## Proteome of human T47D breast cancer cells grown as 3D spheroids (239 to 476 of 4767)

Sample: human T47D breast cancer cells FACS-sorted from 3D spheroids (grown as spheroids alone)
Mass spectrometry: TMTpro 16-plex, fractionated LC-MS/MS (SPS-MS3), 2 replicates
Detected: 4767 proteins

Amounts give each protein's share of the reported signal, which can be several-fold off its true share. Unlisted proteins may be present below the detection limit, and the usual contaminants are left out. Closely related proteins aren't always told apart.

| rank | gene name | name | share (%) |
| --- | --- | --- | --- |
| 239 | PRPF8 | Pre-mRNA-processing-splicing factor 8 | 0.08 |
| 240 | PNP | Purine nucleoside phosphorylase | 0.08 |
| 241 | CNDP2 | Cytosolic non-specific dipeptidase | 0.08 |
| 242 | PSMD6 | 26S proteasome non-ATPase regulatory subunit 6 | 0.08 |
| 243 | SNX2 | Sorting nexin-2 | 0.08 |
| 244 | RUVBL1 | RuvB-like 1 | 0.08 |
| 245 | RUVBL2 | RuvB-like 2 | 0.08 |
| 246 | CS | Citrate synthase, mitochondrial | 0.079 |
| 247 | RPL7 | Large ribosomal subunit protein uL30 | 0.079 |
| 248 | IDH1 | Isocitrate dehydrogenase [NADP] cytoplasmic | 0.078 |
| 249 | ETFB | Electron transfer flavoprotein subunit beta | 0.078 |
| 250 | PAK2 | Serine/threonine-protein kinase PAK 2 | 0.078 |
| 251 | CKAP5 | Cytoskeleton-associated protein 5 | 0.078 |
| 252 | PDCD4 | Programmed cell death protein 4 | 0.078 |
| 253 | SERPINH1 | Serpin H1 | 0.078 |
| 254 | H2BC18 | Histone H2B type 2-F | 0.077 |
| 255 | DHX15 | ATP-dependent RNA helicase DHX15 | 0.077 |
| 256 | EIF4A1 | Eukaryotic initiation factor 4A-I | 0.076 |
| 257 | COPG1 | Coatomer subunit gamma-1 | 0.076 |
| 258 | CDC37 | Hsp90 co-chaperone Cdc37 | 0.076 |
| 259 | DNM2 | Dynamin-2 | 0.075 |
| 260 | HNRNPD | Heterogeneous nuclear ribonucleoprotein D0 | 0.075 |
| 261 | PGD | 6-phosphogluconate dehydrogenase, decarboxylating | 0.075 |
| 262 | HNRNPAB | Heterogeneous nuclear ribonucleoprotein A/B | 0.075 |
| 263 | MCM3 | DNA replication licensing factor MCM3 | 0.075 |
| 264 | MCM6 | DNA replication licensing factor MCM6 | 0.075 |
| 265 | RPLP0 | Large ribosomal subunit protein uL10 | 0.075 |
| 266 | CTNNA1 | Catenin alpha-1 | 0.075 |
| 267 | PGAM1 | Phosphoglycerate mutase 1 | 0.075 |
| 268 | RBM14 | RNA-binding protein 14 | 0.075 |
| 269 | SUPT6H | Transcription elongation factor SPT6 | 0.075 |
| 270 | HNRNPL | Heterogeneous nuclear ribonucleoprotein L | 0.074 |
| 271 | SH3GLB2 | Endophilin-B2 | 0.074 |
| 272 | AGR3 | Anterior gradient protein 3 | 0.074 |
| 273 | RACK1 | Small ribosomal subunit protein RACK1 | 0.074 |
| 274 | OLA1 | Obg-like ATPase 1 | 0.074 |
| 275 | PSMD3 | 26S proteasome non-ATPase regulatory subunit 3 | 0.074 |
| 276 | RPSA | Small ribosomal subunit protein uS2 | 0.074 |
| 277 | NSF | Vesicle-fusing ATPase | 0.074 |
| 278 | HNRNPUL2 | Heterogeneous nuclear ribonucleoprotein U-like protein 2 | 0.073 |
| 279 | KPNA2 | Importin subunit alpha-1 | 0.073 |
| 280 | DNAJC7 | DnaJ homolog subfamily C member 7 | 0.072 |
| 281 | COPB2 | Coatomer subunit beta' | 0.072 |
| 282 | BLVRB | Flavin reductase (NADPH) | 0.072 |
| 283 | TARS1 | Threonine--tRNA ligase 1, cytoplasmic | 0.072 |
| 284 | COPB1 | Coatomer subunit beta | 0.072 |
| 285 | LIMA1 | LIM domain and actin-binding protein 1 | 0.072 |
| 286 | TUFM | Elongation factor Tu, mitochondrial | 0.072 |
| 287 | MYOF | Myoferlin | 0.072 |
| 288 | SRSF9 | Serine/arginine-rich splicing factor 9 | 0.071 |
| 289 | GPI | Glucose-6-phosphate isomerase | 0.071 |
| 290 | CAPRIN1 | Caprin-1 | 0.071 |
| 291 | SMC2 | Structural maintenance of chromosomes protein 2 | 0.071 |
| 292 | KPNB1 | Importin subunit beta-1 | 0.071 |
| 293 | RPS16 | Small ribosomal subunit protein uS9 | 0.07 |
| 294 | SEPTIN9 | Septin-9 | 0.07 |
| 295 | CAP1 | Adenylyl cyclase-associated protein 1 | 0.07 |
| 296 | ELAVL1 | ELAV-like protein 1 | 0.07 |
| 297 | SF3A3 | Splicing factor 3A subunit 3 | 0.069 |
| 298 | RPL10A | Large ribosomal subunit protein uL1 | 0.069 |
| 299 | TRIP11 | Thyroid receptor-interacting protein 11 | 0.069 |
| 300 | MAPRE1 | Microtubule-associated protein RP/EB family member 1 | 0.069 |
| 301 | RRBP1 | Ribosome-binding protein 1 | 0.069 |
| 302 | NARS1 | Asparagine--tRNA ligase, cytoplasmic | 0.069 |
| 303 | TUBB2A | Tubulin beta-2A chain | 0.069 |
| 304 | GLUD1 | Glutamate dehydrogenase 1, mitochondrial | 0.068 |
| 305 | IARS2 | Isoleucine--tRNA ligase, mitochondrial | 0.068 |
| 306 | CAPZB | F-actin-capping protein subunit beta | 0.068 |
| 307 | DCTN1 | Dynactin subunit 1 | 0.068 |
| 308 | EIF2S2 | Eukaryotic translation initiation factor 2 subunit 2 | 0.066 |
| 309 | SNRNP200 | U5 small nuclear ribonucleoprotein 200 kDa helicase | 0.066 |
| 310 | USP7 | Ubiquitin carboxyl-terminal hydrolase 7 | 0.066 |
| 311 | RPS13 | Small ribosomal subunit protein uS15 | 0.066 |
| 312 | PSMD1 | 26S proteasome non-ATPase regulatory subunit 1 | 0.066 |
| 313 | PSMC2 | 26S proteasome regulatory subunit 7 | 0.066 |
| 314 | MCM2 | DNA replication licensing factor MCM2 | 0.066 |
| 315 | G6PD | Glucose-6-phosphate 1-dehydrogenase | 0.066 |
| 316 | STAT3 | Signal transducer and activator of transcription 3 | 0.066 |
| 317 | DLST | Dihydrolipoyllysine-residue succinyltransferase component of 2-oxoglutarate dehydrogenase complex, mitochondrial | 0.065 |
| 318 | MAGED2 | Melanoma-associated antigen D2 | 0.065 |
| 319 | MSH2 | DNA mismatch repair protein Msh2 | 0.065 |
| 320 | ARHGAP1 | Rho GTPase-activating protein 1 | 0.065 |
| 321 | USP5 | Ubiquitin carboxyl-terminal hydrolase 5 | 0.065 |
| 322 | DDX46 | Probable ATP-dependent RNA helicase DDX46 | 0.065 |
| 323 | PDHA1 | Pyruvate dehydrogenase E1 component subunit alpha, somatic form, mitochondrial | 0.065 |
| 324 | DDX1 | ATP-dependent RNA helicase DDX1 | 0.065 |
| 325 | RPS28 | Small ribosomal subunit protein eS28 | 0.065 |
| 326 | PHGDH | D-3-phosphoglycerate dehydrogenase | 0.065 |
| 327 | SPTBN2 | Spectrin beta chain, non-erythrocytic 2 | 0.064 |
| 328 | SNX6 | Sorting nexin-6 | 0.064 |
| 329 | CBR1 | Carbonyl reductase [NADPH] 1 | 0.064 |
| 330 | MACROH2A1 | Core histone macro-H2A.1 | 0.064 |
| 331 | STAT1 | Signal transducer and activator of transcription 1-alpha/beta | 0.064 |
| 332 | HNRNPUL1 | Heterogeneous nuclear ribonucleoprotein U-like protein 1 | 0.064 |
| 333 | AHSA1 | Activator of 90 kDa heat shock protein ATPase homolog 1 | 0.064 |
| 334 | PSMA7 | Proteasome subunit alpha type-7 | 0.064 |
| 335 | CHORDC1 | Cysteine and histidine-rich domain-containing protein 1 | 0.064 |
| 336 | TCP1 | T-complex protein 1 subunit alpha | 0.064 |
| 337 | SMARCC2 | SWI/SNF complex subunit SMARCC2 | 0.063 |
| 338 | RPL4 | Large ribosomal subunit protein uL4 | 0.063 |
| 339 | PUF60 | Poly(U)-binding-splicing factor PUF60 | 0.063 |
| 340 | AK1 | Adenylate kinase isoenzyme 1 | 0.063 |
| 341 | EIF5 | Eukaryotic translation initiation factor 5 | 0.063 |
| 342 | RBM12 | RNA-binding protein 12 | 0.062 |
| 343 | HADHA | Trifunctional enzyme subunit alpha, mitochondrial | 0.062 |
| 344 | RPS9 | Small ribosomal subunit protein uS4 | 0.062 |
| 345 | FUS | RNA-binding protein FUS | 0.062 |
| 346 | CNOT1 | CCR4-NOT transcription complex subunit 1 | 0.061 |
| 347 | HSPE1 | 10 kDa heat shock protein, mitochondrial | 0.061 |
| 348 | MYL12B | Myosin regulatory light chain 12B | 0.061 |
| 349 | LDHA | L-lactate dehydrogenase A chain | 0.061 |
| 350 | ACO2 | Aconitate hydratase, mitochondrial | 0.061 |
| 351 | CNN3 | Calponin-3 | 0.061 |
| 352 | API5 | Apoptosis inhibitor 5 | 0.061 |
| 353 | RPL15 | Large ribosomal subunit protein eL15 | 0.061 |
| 354 | AP2B1 | AP-2 complex subunit beta | 0.061 |
| 355 | PCNA | Proliferating cell nuclear antigen | 0.061 |
| 356 | PSMC5 | 26S proteasome regulatory subunit 8 | 0.061 |
| 357 | ILF2 | Interleukin enhancer-binding factor 2 | 0.061 |
| 358 | SSRP1 | FACT complex subunit SSRP1 | 0.061 |
| 359 | PSPC1 | Paraspeckle component 1 | 0.061 |
| 360 | DECR1 | 2,4-dienoyl-CoA reductase [(3E)-enoyl-CoA-producing], mitochondrial | 0.06 |
| 361 | PYGL | Glycogen phosphorylase, liver form | 0.06 |
| 362 | SUPT16H | FACT complex subunit SPT16 | 0.06 |
| 363 | EIF4B | Eukaryotic translation initiation factor 4B | 0.06 |
| 364 | DPP3 | Dipeptidyl peptidase 3 | 0.06 |
| 365 | MACF1 | Microtubule-actin cross-linking factor 1, isoforms 1/2/3/4/5 | 0.06 |
| 366 | G3BP1 | Ras GTPase-activating protein-binding protein 1 | 0.059 |
| 367 | SEC16A | Protein transport protein Sec16A | 0.059 |
| 368 | FKBP5 | Peptidyl-prolyl cis-trans isomerase FKBP5 | 0.059 |
| 369 | XRN2 | 5'-3' exoribonuclease 2 | 0.059 |
| 370 | PPA2 | Inorganic pyrophosphatase 2, mitochondrial | 0.059 |
| 371 | PSMC1 | 26S proteasome regulatory subunit 4 | 0.059 |
| 372 | RPS2 | Small ribosomal subunit protein uS5 | 0.059 |
| 373 | TRAP1 | Heat shock protein 75 kDa, mitochondrial | 0.059 |
| 374 | ALDH4A1 | Delta-1-pyrroline-5-carboxylate dehydrogenase, mitochondrial | 0.059 |
| 375 | ILF3 | Interleukin enhancer-binding factor 3 | 0.059 |
| 376 | NASP | Nuclear autoantigenic sperm protein | 0.059 |
| 377 | LAP3 | Cytosol aminopeptidase | 0.059 |
| 378 | COASY | Bifunctional coenzyme A synthase | 0.058 |
| 379 | UGDH | UDP-glucose 6-dehydrogenase | 0.058 |
| 380 | CLINT1 | Clathrin interactor 1 | 0.058 |
| 381 | YWHAZ | 14-3-3 protein zeta/delta | 0.058 |
| 382 | CCAR2 | Cell cycle and apoptosis regulator protein 2 | 0.058 |
| 383 | DUT | Deoxyuridine 5'-triphosphate nucleotidohydrolase, mitochondrial | 0.058 |
| 384 | OTUB1 | Ubiquitin thioesterase OTUB1 | 0.057 |
| 385 | ACACA | Acetyl-CoA carboxylase 1 | 0.057 |
| 386 | SHTN1 | Shootin-1 | 0.057 |
| 387 | EIF3C | Eukaryotic translation initiation factor 3 subunit C | 0.057 |
| 388 | SCP2 | Sterol carrier protein 2 | 0.057 |
| 389 | GNS | N-acetylglucosamine-6-sulfatase | 0.057 |
| 390 | MAP4 | Microtubule-associated protein | 0.057 |
| 391 | CARS1 | Cysteine--tRNA ligase, cytoplasmic | 0.057 |
| 392 | XPO1 | Exportin-1 | 0.057 |
| 393 | LTA4H | Leukotriene A-4 hydrolase | 0.057 |
| 394 | EIF5A | Eukaryotic translation initiation factor 5A-1 | 0.057 |
| 395 | SFN | 14-3-3 protein sigma | 0.057 |
| 396 | MCM4 | DNA replication licensing factor MCM4 | 0.057 |
| 397 | HNRNPH3 | Heterogeneous nuclear ribonucleoprotein H3 | 0.056 |
| 398 | CAP2 | Adenylyl cyclase-associated protein 2 | 0.056 |
| 399 | MCM5 | DNA replication licensing factor MCM5 | 0.056 |
| 400 | ALDH9A1 | 4-trimethylaminobutyraldehyde dehydrogenase | 0.056 |
| 401 | GLB1 | Beta-galactosidase | 0.056 |
| 402 | HNRNPDL | Heterogeneous nuclear ribonucleoprotein D-like | 0.056 |
| 403 | GOLGB1 | Golgin subfamily B member 1 | 0.056 |
| 404 | SEC31A | Protein transport protein Sec31A | 0.055 |
| 405 | JUP | Junction plakoglobin | 0.055 |
| 406 | RBBP4 | Histone-binding protein RBBP4 | 0.055 |
| 407 | ARCN1 | Coatomer subunit delta | 0.055 |
| 408 | ACTR2 | Actin-related protein 2 | 0.055 |
| 409 | SUCLG2 | Succinate--CoA ligase [GDP-forming] subunit beta, mitochondrial | 0.055 |
| 410 | PRDX2 | Peroxiredoxin-2 | 0.054 |
| 411 | HNRNPH1 | Heterogeneous nuclear ribonucleoprotein H | 0.054 |
| 412 | GLOD4 | Glyoxalase domain-containing protein 4 | 0.054 |
| 413 | PLIN3 | Perilipin-3 | 0.054 |
| 414 | DIAPH1 | Protein diaphanous homolog 1 | 0.054 |
| 415 | ANP32B | Acidic leucine-rich nuclear phosphoprotein 32 family member B | 0.054 |
| 416 | CTSA | Lysosomal protective protein | 0.054 |
| 417 | TXNL1 | Thioredoxin-like protein 1 | 0.054 |
| 418 | PPP2R1A | Serine/threonine-protein phosphatase 2A 65 kDa regulatory subunit A alpha isoform | 0.054 |
| 419 | ACTR3 | Actin-related protein 3 | 0.054 |
| 420 | EIF3F | Eukaryotic translation initiation factor 3 subunit F | 0.053 |
| 421 | RPS15A | Small ribosomal subunit protein uS8 | 0.053 |
| 422 | OSBP | Oxysterol-binding protein 1 | 0.053 |
| 423 | ARFGAP2 | ADP-ribosylation factor GTPase-activating protein 2 | 0.053 |
| 424 | FXR1 | RNA-binding protein FXR1 | 0.053 |
| 425 | GGCT | Gamma-glutamylcyclotransferase | 0.053 |
| 426 | RPS4X | Small ribosomal subunit protein eS4, X isoform | 0.053 |
| 427 | KIF5B | Kinesin-1 heavy chain | 0.053 |
| 428 | NAA15 | N-alpha-acetyltransferase 15, NatA auxiliary subunit | 0.053 |
| 429 | NANS | N-acetylneuraminate-9-phosphate synthase | 0.053 |
| 430 | DBNL | Drebrin-like protein | 0.053 |
| 431 | ATP6V1C1 | V-type proton ATPase subunit C 1 | 0.053 |
| 432 | TJP1 | Tight junction protein 1 | 0.053 |
| 433 | WASHC2A | WASH complex subunit 2A | 0.053 |
| 434 | TXNDC5 | Thioredoxin domain-containing protein 5 | 0.053 |
| 435 | HCFC1 | Host cell factor 1 | 0.053 |
| 436 | PSMD12 | 26S proteasome non-ATPase regulatory subunit 12 | 0.053 |
| 437 | SMARCA1 | SWI/SNF-related matrix-associated actin-dependent regulator of chromatin subfamily A member 1 | 0.053 |
| 438 | OPA1 | Dynamin-like GTPase OPA1, mitochondrial | 0.052 |
| 439 | GNPNAT1 | Glucosamine 6-phosphate N-acetyltransferase | 0.052 |
| 440 | BLVRA | Biliverdin reductase A | 0.052 |
| 441 | PSME1 | Proteasome activator complex subunit 1 | 0.052 |
| 442 | TMPO | Lamina-associated polypeptide 2, isoform alpha | 0.052 |
| 443 | PTPN11 | Tyrosine-protein phosphatase non-receptor type 11 | 0.052 |
| 444 | BAG6 | Large proline-rich protein BAG6 | 0.052 |
| 445 | SNRPA | U1 small nuclear ribonucleoprotein A | 0.052 |
| 446 | CAPN2 | Calpain-2 catalytic subunit | 0.052 |
| 447 | CAD | Multifunctional protein CAD | 0.052 |
| 448 | ECHS1 | Enoyl-CoA hydratase, mitochondrial | 0.052 |
| 449 | USO1 | General vesicular transport factor p115 | 0.052 |
| 450 | EIF3E | Eukaryotic translation initiation factor 3 subunit E | 0.052 |
| 451 | PDXDC1 | Pyridoxal-dependent decarboxylase domain-containing protein 1 | 0.052 |
| 452 | NAMPT | Nicotinamide phosphoribosyltransferase | 0.051 |
| 453 | LMNB2 | Lamin-B2 | 0.051 |
| 454 | SON | Protein SON | 0.051 |
| 455 | THRAP3 | Thyroid hormone receptor-associated protein 3 | 0.051 |
| 456 | VPS4B | Vacuolar protein sorting-associated protein 4B | 0.051 |
| 457 | PRDX5 | Peroxiredoxin-5, mitochondrial | 0.051 |
| 458 | BCLAF1 | Bcl-2-associated transcription factor 1 | 0.051 |
| 459 | KHSRP | Far upstream element-binding protein 2 | 0.051 |
| 460 | GOLGA2 | Golgin subfamily A member 2 | 0.051 |
| 461 | PSMA3 | Proteasome subunit alpha type-3 | 0.051 |
| 462 | TOP2B | DNA topoisomerase 2-beta | 0.051 |
| 463 | NDUFS1 | NADH-ubiquinone oxidoreductase 75 kDa subunit, mitochondrial | 0.05 |
| 464 | EPS8L1 | Epidermal growth factor receptor kinase substrate 8-like protein 1 | 0.05 |
| 465 | CCAR1 | Cell division cycle and apoptosis regulator protein 1 | 0.05 |
| 466 | PTBP1 | Polypyrimidine tract-binding protein 1 | 0.05 |
| 467 | CDC5L | Cell division cycle 5-like protein | 0.05 |
| 468 | ARF3 | ADP-ribosylation factor 3 | 0.05 |
| 469 | SUMF2 | Inactive C-alpha-formylglycine-generating enzyme 2 | 0.05 |
| 470 | SARS1 | Serine--tRNA ligase, cytoplasmic | 0.049 |
| 471 | LONP1 | Lon protease homolog, mitochondrial | 0.049 |
| 472 | MVP | Major vault protein | 0.049 |
| 473 | RPS19 | Small ribosomal subunit protein eS19 | 0.049 |
| 474 | RAN | GTP-binding nuclear protein Ran | 0.049 |
| 475 | EIF2A | Eukaryotic translation initiation factor 2A | 0.049 |
| 476 | GFPT1 | Glutamine--fructose-6-phosphate aminotransferase [isomerizing] 1 | 0.049 |